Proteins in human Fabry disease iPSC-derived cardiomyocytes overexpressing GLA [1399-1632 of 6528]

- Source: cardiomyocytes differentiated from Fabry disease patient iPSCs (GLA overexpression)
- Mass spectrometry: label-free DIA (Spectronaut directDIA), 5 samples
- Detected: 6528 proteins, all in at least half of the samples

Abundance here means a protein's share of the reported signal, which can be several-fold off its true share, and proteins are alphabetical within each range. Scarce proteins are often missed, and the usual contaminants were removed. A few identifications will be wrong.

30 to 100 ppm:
- AARSD1
- ACOT9
- ACSL3
- AEBP1
- AFAP1L2
- AKR7A2
- AP1G1
- AP1S2
- ARFGAP2
- ATP5MJ
- ATP6V1B2
- BAX
- BCAM
- CAPG
- CASK
- CBX3
- CCDC141
- CCS
- CHD4
- CHP1
- CIAPIN1
- CISD2
- CKMT1A
- COL12A1
- COL5A2
- COMMD2
- COMMD3
- COPS4
- COPS5
- COX20
- CRK
- CRKL
- CSNK2A2
- CSNK2B
- CSPG4
- CSTF2
- CYB5A
- CYTH1
- DARS2
- DCTN3
- DDAH1
- DDRGK1
- DDX42
- DENR
- DERL1
- DHCR7
- DHRS7
- DIDO1
- DNAJB1
- DNAJC10
- DTYMK
- DYNC1I2
- ECHS1
- ECI2
- EHD2
- EIF1
- EIF3J
- EPB41L3
- ERGIC1
- EWSR1
- FADS2
- FAF2
- FARSA
- FBN2
- FBXO2
- FLII
- FLOT2
- FLT1
- FTO
- G3BP2
- GAMT
- GAR1
- GBA1
- GBE1
- GFM1
- GFUS
- GLG1
- GLIPR2
- GLRX
- GLT8D1
- GMFB
- GMPS
- GNA11
- GNAI1
- GNAI3
- GNB1
- GNPDA1
- GPD2
- HDAC2
- HDHD3
- HRAS
- HUWE1
- IKBIP
- ILVBL
- IPO9
- IRF2BP2
- ISG15
- ITGA2
- ITGA3
- ITGB1BP2
- KHDRBS1
- KPNA3
- KPNA4
- LAMP1
- LGALS3BP
- LMO7
- LMOD1
- LSM8
- LSS
- MAP1S
- MAP2K2
- MAPRE3
- MAT2B
- METAP1
- METAP2
- MGST2
- MINPP1
- MMS19
- MMUT
- MRPL17
- MRPL4
- MRPL9
- MRPS22
- MRPS27
- MRPS28
- MVP
- MYADM
- MYDGF
- NAMPT
- NDRG2
- NDUFA4
- NDUFAB1
- NDUFB2
- NDUFB3
- NIT1
- NOP56
- NSUN2
- NUBP2
- NUCB2
- NUP107
- NUP62
- PAIP1
- PCCB
- PCMT1
- PCNA
- PDCD10
- PFAS
- PFDN1
- PGM2
- PICALM
- PLCB3
- PLPBP
- PMM2
- POLDIP2
- POPDC2
- PPME1
- PPP1R12A
- PPP1R13L
- PPP3R1
- PPP5C
- PPP6R3
- PRPF19
- PSMD14
- PSMD4
- PTK2
- PYCR1
- RAB14
- RAB21
- RABL6
- RAI14
- RALB
- RBBP4
- RBM14
- RFTN1
- RIOK1
- RNMT
- ROCK2
- RPL29
- RPL30
- SAFB
- SAR1A
- SART3
- SELENBP1
- SF3A3
- SF3B1
- SF3B2
- SF3B6
- SH3PXD2B
- SLC20A1
- SLC7A5
- SLMAP
- SMPDL3B
- SMS
- SNRPA
- SNRPD2
- SNTA1
- SNX12
- SRC
- STX12
- SUCLG2
- SUMO1
- TAX1BP3
- TBC1D10A
- TBCB
- TICAM2/TMED7
- TIMM13
- TIMM8A
- TIPRL
- TJP2
- TM9SF2
- TMED5
- TMTC3
- TNS1
- TOLLIP
- TOR1AIP1
- TP53BP1
- TRAPPC3
- TSG101
- TST
- UBE2A
- UBR4
- UCHL3
- UFL1
- URM1
- USP46
- USP7
- VIL1
- VPS26B
- VTA1
- WBP11
- WDR12
- WDR18
- WDR77
- XRN2